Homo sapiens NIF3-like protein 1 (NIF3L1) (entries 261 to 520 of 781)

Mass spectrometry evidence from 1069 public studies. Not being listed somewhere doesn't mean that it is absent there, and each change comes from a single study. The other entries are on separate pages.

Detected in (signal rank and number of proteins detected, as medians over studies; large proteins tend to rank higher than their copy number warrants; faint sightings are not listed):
* hTERT RPE-1 cells [#2300 of 7100 (3 studies, 1700 to 2900)]
* aortic valve [#1700 of 3800 (1 study)]
* mammary xenograft tumor (Homo sapiens with Mus musculus) [#2500 of 8100 (1 study)]
* enteroids [#2200 of 6300 (1 study)]
* left ventricle [#2000 of 5000 (5 studies, 1700 to 2700)]
* DLD-1 cells [#1900 of 4600 (7 studies, 1100 to 2300)]
* VCaP cells [#2200 of 6300 (2 studies)]
* H9 embryonic stem cells [#1900 of 4600 (1 study)]
* IMR-32 cells [#1600 of 3200 (1 study)]
* cancer-associated fibroblasts [#2300 of 6700 (2 studies, 2200 to 2400)]
* A-498 cells [#2000 of 5300 (2 studies, 1900 to 2200)]
* H4 cells [#2000 of 5100 (1 study)]
* hepatocyte-like cells [#1600 of 3300 (1 study)]
* HMC3 cells [#2500 of 8100 (2 studies, 2400 to 2600)]
* MFM223 and MDA-MB-231 cells [#2300 of 6900 (1 study)]
* CD4+ T cells [#2500 of 7700 (3 studies, 1800 to 3800)]
* pancreatic tumor [#2600 of 8200 (2 studies, 2100 to 3000)]
* teratoma [#1600 of 3400 (1 study)]
* CaOV3 cells [#2000 of 5000 (1 study)]
* BT-549 cells [#2400 of 7000 (3 studies, 1700 to 4600)]
* kidney tubular epithelial cells [#2700 of 9200 (1 study)]
* H1299 cells [#2400 of 7300 (3 studies, 1400 to 3700)]
* ovary [#1700 of 3600 (2 studies, 1300 to 2100)]
* fibroblasts (Homo sapiens with human cytomegalovirus) [#2300 of 6600 (1 study)]
* DKFZ-BT40 cells [#2100 of 5600 (1 study)]
* MKL-1 cells (Homo sapiens with Merkel cell polyomavirus) [#1800 of 3900 (1 study)]
* jejunal enterocytes [#2200 of 6200 (1 study)]
* Huh7 cells [#2400 of 7400 (9 studies, middle half 2400 to 2700)]
* HCT116 cells [#2100 of 5400 (31 studies, middle half 1800 to 2500)]
* small airway [#1500 of 2600 (1 study)]
* A549 cells [#2300 of 6500 (23 studies, middle half 2000 to 2800)]
* K562 cells [#2200 of 6100 (21 studies, middle half 1800 to 3400)]
* lymphoma cell lines [#2700 of 9100 (1 study)]
* pericytes [#2300 of 6500 (1 study)]
* Calu-3 cells (Homo sapiens with Severe acute respiratory syndrome coronavirus 2) [#2500 of 7400 (4 studies, 1500 to 3100)]
* TT cells [#2600 of 8100 (1 study)]
* LS174T cells [#2000 of 4700 (2 studies, 1600 to 2400)]
* UPMD2 cells [#1600 of 3200 (1 study)]
* testis [#2200 of 5700 (1 study)]
* iPSC-derived endothelial cells [#2400 of 6700 (1 study)]
* Ramos cells [#2100 of 5500 (4 studies, 1200 to 2600)]
* thoracic aorta [#2400 of 6800 (1 study)]
* pancreatic islets [#2000 of 4700 (3 studies, 1800 to 2500)]
* IMR-90 cells [#2500 of 7500 (1 study)]
* SNU-387 cells [#2300 of 6300 (2 studies, 2100 to 2500)]
* 2102Ep cells [#1600 of 3200 (1 study)]
* dermis [#1500 of 2500 (2 studies, 1400 to 1500)]
* LN-229 cells [#1600 of 2900 (1 study)]
* stratum corneum [#1700 of 3500 (1 study)]
* BLM cells [#2600 of 7700 (1 study)]
* adipocytes [#1800 of 3700 (2 studies, 1500 to 2100)]
* white matter [#2100 of 5200 (2 studies, 1000 to 3200)]
* T24 cells [#2600 of 7700 (2 studies, 2000 to 3200)]
* NCI-H2030 cells [#2200 of 5600 (2 studies, 1500 to 2900)]
* CD8+ CAR-T cells [#2300 of 6400 (1 study)]
* MIA PaCa-2 cells [#2300 of 6100 (8 studies, middle half 2200 to 2800)]
* 22Rv1 cells [#2100 of 5200 (7 studies, 1600 to 2800)]
* LUHMES cells [#2000 of 4700 (2 studies, 2000 to 2100)]
* LNCaP cells [#2400 of 6400 (4 studies, 1000 to 2400)]
* SKM-1 cells [#2300 of 6000 (1 study)]
* BT40 cells [#2000 of 4600 (1 study)]
* BJ-5ta cells [#2400 of 6400 (1 study)]
* SW620 cells [#2400 of 6800 (3 studies, 2300 to 2800)]
* U2OS cells [#2100 of 5200 (18 studies, middle half 1700 to 2500)]
* left ventricle myocardium [#1500 of 2700 (1 study)]
* embryonic stem cells [#2500 of 7100 (6 studies, 2000 to 2800)]
* HEK293T cells (Homo sapiens with Severe acute respiratory syndrome coronavirus 2) [#2100 of 5200 (1 study)]
* HGEK-16 gingival keratinocytes (Homo sapiens with Aggregatibacter aphrophilus with Aggregatibacter actinomycetemcomitans) [#1700 of 3300 (1 study)]
* placenta [#1300 of 2000 (2 studies, 1000 to 1600)]
* GAMG cells [#2500 of 7000 (2 studies, 2400 to 2600)]
* OE19 cells [#1700 of 3200 (1 study)]
* SUP-T1 cells [#1700 of 3100 (1 study)]
* Caki-2 cells [#1700 of 3300 (1 study)]
* Merkel cell carcinoma xenograft tumor (Homo sapiens with Mus musculus) [#3100 of 11000 (1 study)]
* iPSC-derived neurons [#2500 of 6800 (6 studies, 1800 to 3400)]
* T47D cells [#1900 of 4300 (8 studies, middle half 1600 to 2100)]
* CD8+ T cell clones [#1600 of 2800 (1 study)]
* SKOV3-IP1 cells [#2400 of 6300 (1 study)]
* premotor cortex [#1800 of 3700 (1 study)]
* OE33 cells [#2000 of 4600 (2 studies, 1700 to 2400)]
* NCI-H929 cells [#2800 of 8500 (1 study)]
* AML blasts [#2300 of 5800 (2 studies, 1900 to 2700)]
* SUM159PT cells [#2300 of 5600 (5 studies, 890 to 3400)]
* iPSC-derived midbrain progenitor cells [#2500 of 6700 (1 study)]
* foreskin fibroblasts [#2200 of 5100 (2 studies, 1900 to 2500)]
* urinary bladder [#2000 of 4600 (1 study)]
* neural stem cell spheroids [#1600 of 2600 (1 study)]
* kidney organoids [#1900 of 3800 (2 studies, 1100 to 2700)]
* kidney [#2000 of 4200 (4 studies, 1600 to 2700)]
* fibroblasts [#2600 of 7000 (4 studies, 1900 to 3300)]
* T-REx-293 cells [#2600 of 7100 (2 studies, 2400 to 2700)]
* iPSC-derived microglia [#2500 of 6700 (2 studies, 2300 to 2700)]
* lung [#2600 of 7300 (4 studies, 1600 to 3500)]
* OPM-2 cells [#2700 of 8100 (1 study)]
* H4 neuroglioma cells [#1800 of 3500 (1 study)]
* NCH82 cells [#1600 of 2600 (1 study)]
* monocyte-derived mature dendritic cells (Homo sapiens with Human alphaherpesvirus 1) [#1900 of 3900 (1 study)]
* fibroblasts (Homo sapiens with Murine respirovirus) [#2600 of 7300 (1 study)]
* MM.1S cells [#2300 of 5600 (8 studies, middle half 1600 to 2500)]
* cerebellum [#1900 of 3700 (5 studies, 690 to 2400)]
* BxPC-3 cells [#1800 of 3400 (2 studies)]
* melanoma [#2600 of 7300 (3 studies, 1800 to 3200)]
* myospheres [#1500 of 2500 (1 study)]
* Huh7 cells (Homo sapiens with Severe acute respiratory syndrome coronavirus 2) [#2700 of 7600 (1 study)]
* induced neurons [#2400 of 6100 (5 studies, 2000 to 3700)]
* mature monocyte-derived dendritic cells (Homo sapiens with human herpesvirus 2) [#1900 of 3800 (1 study)]
* JeKo-1 cells [#2300 of 5500 (1 study)]
* N/TERT keratinocytes [#2100 of 4700 (1 study)]
* MCF10A cells [#2500 of 6300 (7 studies, 1600 to 2900)]
* HLE-B3 cells [#2100 of 4600 (1 study)]
* RC-K8 cells [#2700 of 7800 (1 study)]
* kidney cortex [#2100 of 4600 (2 studies, 1700 to 2600)]
* Ishikawa cells [#2300 of 5400 (2 studies, 1900 to 2600)]
* SNU-C5 cells (Homo sapiens with Escherichia coli) [#3000 of 9100 (1 study)]
* SU.86.86 cells [#2800 of 7900 (1 study)]
* Caco-2 cells [#2200 of 4900 (6 studies, 1300 to 3000)]
* jejunal enteroids [#2600 of 6700 (1 study)]
* RKO cells [#2400 of 5900 (7 studies, 1500 to 3000)]
* iPSC-derived neural cells [#2800 of 8300 (1 study)]
* iPSC-derived podocytes [#1800 of 3400 (1 study)]
* uterine fluid [#1500 of 2400 (1 study)]
* PEER cells [#1800 of 3400 (1 study)]
* lentoid bodies [#2900 of 8700 (1 study)]
* Flp-In T-REx 293 cells [#2900 of 8300 (1 study)]
* CD34+ hematopoietic stem/progenitor cells [#2600 of 7000 (1 study)]
* cultured adipocytes [#2400 of 6000 (1 study)]
* pericytes (Homo sapiens with Human immunodeficiency virus 1 with Severe acute respiratory syndrome coronavirus 2) [#2500 of 6500 (1 study)]
* SIG-M5 cells [#2400 of 5800 (1 study)]
* NCI-H1975 cells [#2300 of 5500 (2 studies, 1400 to 3300)]
* THP-1 macrophages [#2300 of 5200 (6 studies, 1600 to 3300)]
* soleus muscle [#2200 of 4700 (2 studies, 960 to 3400)]
* lymphoblastoid cells [#1900 of 3600 (2 studies, 1800 to 2000)]
* pericytes (Homo sapiens with Severe acute respiratory syndrome coronavirus 2) [#2500 of 6500 (1 study)]
* iPSC-derived macrophages [#2300 of 5300 (3 studies, 2100 to 3800)]
* AMO-1 cells [#2300 of 5300 (1 study)]
* mature monocyte-derived dendritic cells (Homo sapiens with human herpesvirus 1) [#1900 of 3800 (1 study)]
* PEO1 cells [#2500 of 6300 (1 study)]
* amnion [#1500 of 2100 (1 study)]
* epidermis [#1600 of 2400 (2 studies, 1400 to 1800)]
* honeycomb cyst airway [#1900 of 3500 (1 study)]
* right atrium [#2300 of 5200 (2 studies, 2000 to 2600)]
* femoral artery [#1900 of 3600 (1 study)]
* MDA-MB-231-LM2 cells [#2400 of 5600 (1 study)]
* WaGa cells (Homo sapiens with Merkel cell polyomavirus) [#2100 of 4200 (1 study)]
* SK-N-SH cells (Homo sapiens with West Nile virus) [#1800 of 3200 (1 study)]
* GP2d cells [#2500 of 6200 (1 study)]
* jejunal mucosa [#2600 of 6400 (1 study)]
* Patu-T cells [#1700 of 2800 (1 study)]
* hippocampus [#2100 of 4200 (3 studies, 1600 to 2500)]
* Huh7 cells (Homo sapiens with MERS coronavirus) [#2700 of 6900 (1 study)]
* RERF-LC-KJ cells [#1900 of 3300 (1 study)]
* HEL cells [#2400 of 5500 (1 study)]
* HK-2 cells (Homo sapiens with Severe acute respiratory syndrome coronavirus 2) [#2100 of 4300 (1 study)]
* blood platelets [#2100 of 4100 (1 study)]
* diffuse intrinsic pontine glioma cells [#1900 of 3300 (1 study)]
* ACHN cells [#1900 of 3400 (1 study)]
* JSQ-3 cells [#1900 of 3300 (1 study)]
* rectal cancer [#2100 of 4000 (1 study)]
* urothelial tumoroids [#2000 of 3800 (1 study)]
* retinal pigment epithelium [#2800 of 7100 (1 study)]
* Caco-2 cells (Homo sapiens with Severe acute respiratory syndrome coronavirus 2) [#2300 of 5100 (4 studies, 2000 to 3000)]
* tumor pericytes [#2500 of 5600 (1 study)]
* gastric cancer cell lines [#2800 of 7500 (1 study)]
* HaCaT cells [#2500 of 5800 (5 studies, 1300 to 3000)]
* HFF-1 cells [#2400 of 5400 (3 studies, 2400 to 3400)]
* SK-N-SH cells (Homo sapiens with Japanese encephalitis virus) [#1900 of 3200 (1 study)]
* U1 cells (Homo sapiens with Human immunodeficiency virus 1) [#2600 of 6400 (1 study)]
* SiHa cells (Homo sapiens with Human papillomavirus type 16) [#2100 of 3900 (1 study)]
* CA1 region of hippocampus [#2400 of 5300 (1 study)]
* MDA-MB-231 cells [#2300 of 5000 (26 studies, middle half 2000 to 2700)]
* tumor [#2600 of 6200 (1 study)]
* KYSE-270 cells [#3000 of 8300 (1 study)]
* SK-N-SH cells [#1900 of 3300 (1 study)]
* T cells [#1800 of 3000 (5 studies, 1200 to 2500)]
* MV4-11 cells [#2700 of 6700 (5 studies, 1700 to 3000)]
* BeWo b30 cells [#2100 of 4000 (1 study)]
* iris [#1800 of 2800 (1 study)]
* UM-UC-3 cells [#2200 of 4100 (2 studies, 1600 to 2700)]
* D283 Med cells [#3300 of 9600 (1 study)]
* KMS-34 cells [#2300 of 4700 (1 study)]
* synovial membrane [#2800 of 7000 (1 study)]
* EOL-1 cells [#2600 of 5900 (1 study)]
* HPB-ALL cells [#1900 of 3200 (1 study)]
* imBMEP-A cells [#2000 of 3500 (1 study)]
* RCC4 cells [#2700 of 6300 (1 study)]
* entorhinal cortex [#2300 of 4800 (1 study)]
* SK-BR-3 cells [#2500 of 5600 (1 study)]
* A431 cells [#3000 of 7900 (3 studies, 2000 to 3600)]
* heart [#2200 of 4300 (2 studies, 2000 to 2500)]
* U251 cells [#2500 of 5400 (3 studies, 2400 to 3400)]
* HFFF-TERT fibroblasts (Homo sapiens with Vaccinia virus) [#2800 of 6900 (2 studies, 2000 to 3600)]
* microglia [#2900 of 7200 (1 study)]
* keratinocytes [#2100 of 4000 (5 studies, 1700 to 2400)]
* liver [#2300 of 4800 (17 studies, middle half 2000 to 2600)]
* DKFZ-BT66 cells [#2600 of 5700 (1 study)]
* SNU-C5 cells [#3000 of 8000 (1 study)]
* kidney tubules [#2400 of 5000 (1 study)]
* liver spheroids [#2600 of 5900 (1 study)]
* glioblastoma stem cells [#2000 of 3400 (1 study)]
* HSB-2 cells [#2000 of 3300 (1 study)]
* HGEK-16 gingival keratinocytes (Homo sapiens with Aggregatibacter actinomycetemcomitans) [#2000 of 3300 (1 study)]
* induced regulatory T cells [#2000 of 3500 (1 study)]
* iPSC-derived astrocytes (Homo sapiens with JC polyomavirus) [#3000 of 7600 (1 study)]
* HGEK-16 gingival keratinocytes (Homo sapiens with Aggregatibacter aphrophilus) [#2000 of 3300 (1 study)]
* HCCLM3 cells [#2600 of 5800 (1 study)]
* K029A cells [#2800 of 6600 (1 study)]
* pleura [#2500 of 5500 (1 study)]
* BT-474 cells [#2600 of 5800 (4 studies, 1400 to 2900)]
* RS4;11 cells [#2600 of 5800 (1 study)]
* SCC61 cells [#2000 of 3300 (1 study)]
* C3A cells [#2000 of 3400 (1 study)]
* mitral valve [#1900 of 3000 (1 study)]
* ML-2 cells [#2600 of 5800 (1 study)]
* Calu-3 cells [#3000 of 7400 (2 studies, 2500 to 3500)]
* HFFF-TERT fibroblasts [#2900 of 6900 (2 studies, 2100 to 3600)]
* intestinal epithelial cell monolayers [#2500 of 5500 (1 study)]
* monocytes (Homo sapiens with Zika virus) [#1800 of 2800 (1 study)]
* iPS cells [#2100 of 3800 (4 studies, 2000 to 2300)]
* SNU-423 cells [#2800 of 6600 (1 study)]
* temporal lobe [#2100 of 3800 (1 study)]
* bronchial epithelial cells (Homo sapiens with Severe acute respiratory syndrome-related coronavirus) [#2500 of 5400 (1 study)]
* dermal fibroblasts [#2600 of 5800 (7 studies, 2400 to 3500)]
* Huh7 xenograft tumor (Homo sapiens with Mus musculus) [#2300 of 4400 (1 study)]
* SaOS-2 cells [#2900 of 7000 (1 study)]
* colon mucosa [#2100 of 3700 (4 studies, 1800 to 2500)]
* fibroblasts (Homo sapiens with Human betaherpesvirus 5) [#2900 of 6900 (1 study)]
* craniopharyngioma [#2100 of 3600 (1 study)]
* NCI-H1650 cells [#2000 of 3300 (1 study)]
* NB4 cells [#2400 of 4900 (2 studies, 2200 to 2600)]
* PeTa cells [#2100 of 3700 (1 study)]
* KARPAS-45 cells [#2000 of 3400 (1 study)]
* cortical plate [#1800 of 2600 (1 study)]
* LP-1 cells [#3100 of 8100 (1 study)]
* prostate [#1800 of 2500 (3 studies, 890 to 3000)]
* induced hepatocytes [#2700 of 5900 (1 study)]
* RPE1 cells [#2400 of 4600 (3 studies, 1500 to 2500)]
* iPSC-derived retinal pigment epithelium [#3000 of 7600 (1 study)]
* ALL-SIL cells [#2000 of 3300 (1 study)]
* epidermis of skin equivalent [#2100 of 3700 (1 study)]
* MEG-01 cells [#3000 of 7300 (2 studies, 2000 to 4000)]
* Kasumi-1 cells [#2500 of 5000 (2 studies, 1800 to 3200)]
* hepatocytes [#2200 of 4100 (5 studies, 1800 to 3400)]
* PLB-985 cells [#2700 of 5900 (1 study)]
* Hs 578T cells [#2600 of 5600 (2 studies, 1400 to 3900)]
* LOUCY cells [#2100 of 3600 (1 study)]
* PL-21 cells [#2700 of 5700 (1 study)]
* P12-ICHIKAWA cells [#2000 of 3300 (1 study)]
* SK-MEL-2 cells [#2900 of 6600 (1 study)]
* monocyte-derived mature dendritic cells [#2200 of 3900 (1 study)]
* HT-1080 cells [#2500 of 5000 (5 studies, 1900 to 3600)]
* Huh-7 Lunet cells [#1800 of 2700 (1 study)]
* brain organoids (Homo sapiens with Oropouche virus) [#2600 of 5200 (1 study)]
* olfactory neuroepithelial cells [#1900 of 2900 (1 study)]
* HPAF-II cells [#1800 of 2700 (3 studies, 1300 to 3100)]
* monocyte-derived mature dendritic cells (Homo sapiens with Human alphaherpesvirus 2) [#2200 of 3900 (1 study)]
* CCRF-CEM cells [#2100 of 3600 (1 study)]
* skin fibroblasts [#2400 of 4500 (5 studies, 1700 to 2900)]
* JHOC-5 cells [#3000 of 6900 (2 studies, 2700 to 3200)]
* hematopoietic stem cells [#2100 of 3500 (1 study)]
* OVCAR-8 cells [#2800 of 6000 (1 study)]